== Arabidopsis thaliana JAL11 (Jacalin-related lectin 11) ==

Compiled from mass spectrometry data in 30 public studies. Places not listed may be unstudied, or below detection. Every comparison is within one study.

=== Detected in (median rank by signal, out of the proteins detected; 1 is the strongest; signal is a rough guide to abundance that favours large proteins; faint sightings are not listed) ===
- seedling	rank 910 of 3900 (18 studies, middle half 500 to 1500)
- shoot	rank 1300 of 5200 (4 studies, 480 to 2400)
- whole plant	rank 1900 of 4600 (3 studies, 1300 to 2300)

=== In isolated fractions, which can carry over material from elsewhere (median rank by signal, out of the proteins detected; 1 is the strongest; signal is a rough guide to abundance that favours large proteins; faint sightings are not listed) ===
- cotyledon, soluble fraction	rank 230 of 1800 (1 study)
- root, plasma membrane	rank 1200 of 4800 (1 study)

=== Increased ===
- seedlings of Arabidopsis thaliana Col-0 | gun1-101 clpc1 double mutant (20 days) vs wild type (11 days) | 1.5-fold (n=3)
- whole seedlings of Arabidopsis thaliana Col-0 grown 3 days in the dark | 24 h white light vs 0 h (etiolated) | 2.6-fold (n=3)
- whole seedlings of Arabidopsis thaliana Col-0 grown 3 days in the dark | 48 h white light vs 0 h (etiolated) | 3.7-fold (n=3)
- whole seedlings of Arabidopsis thaliana Col-0 grown 3 days in the dark | 72 h white light vs 0 h (etiolated) | 4.8-fold (n=3)
- whole seedlings of Arabidopsis thaliana Col-0 grown 3 days in the dark | 96 h white light vs 0 h (etiolated) | 4.4-fold (n=3)
- 3-day-old Arabidopsis thaliana seedlings | heterozygous uS10c deletion vs wild type | 1.7-fold (n=3)
- 3-day-old Arabidopsis thaliana seedlings | bpg2 mutant with heterozygous uS10c deletion vs wild type | 1.8-fold (n=3)
- axenic Arabidopsis thaliana seedlings grown in vitro for 24 days | chs5 mutant vs Col-0 wild type, both mock-inoculated | 4-fold (n=3)
- 12-day-old Arabidopsis thaliana seedlings | snap33-1 mutant vs wild type | 5.9-fold (n=3)
- 6-day-old Arabidopsis thaliana Col-0 seedlings | lincomycin vs untreated, in Col-0 | 2.2-fold (n=3)
- 6-day-old Arabidopsis thaliana gun1-102 mutant seedlings | lincomycin vs untreated, in gun1-102 mutant | 1.9-fold (n=3)
- whole Arabidopsis thaliana plants | var1-1 mutant vs wild type, under cold stress at 12 °C | 1.9-fold (n=3)
- shoots of 14-day-old Arabidopsis thaliana seedlings grown on MS Gelzan plates | proUBQ10::sfGFP-MfnG (OMY-producing) vs wild type | 4.7-fold (n=3)
- Arabidopsis thaliana plants | carbon starvation vs control with carbon, in atg5 knockout | 1.5-fold (n=4)

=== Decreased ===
- Arabidopsis thaliana Col-0 plants | carbon starvation vs control with carbon | 12-fold (n=4)
- Arabidopsis thaliana Col-0 plants | nitrogen starvation vs control with nitrogen | 3.6-fold (n=4)
- Arabidopsis thaliana plants | nitrogen starvation vs control with nitrogen, in atg5 knockout | 1.6-fold (n=4)
- Arabidopsis thaliana plants | nitrogen starvation vs control with nitrogen, in atg7 knockout | 1.6-fold (n=4)

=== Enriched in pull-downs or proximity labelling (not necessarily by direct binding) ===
- anti-FLAG immunoprecipitates from crosslinked nuclei of Arabidopsis thaliana seedlings | VRN1-FLAG line #37 IP vs IP in wild type without the transgene | 3-fold (n=2)
- streptavidin pull-downs from biotin-treated rhm1-1 mutant seedlings expressing TurboID-YFP-LTI6b vs streptavidin pull-downs from biotin-treated rhm1-1 mutant seedlings without TurboID construct | TurboID-YFP-LTI6b pull-down vs untagged rhm1-1 background | 2.7-fold (n=3)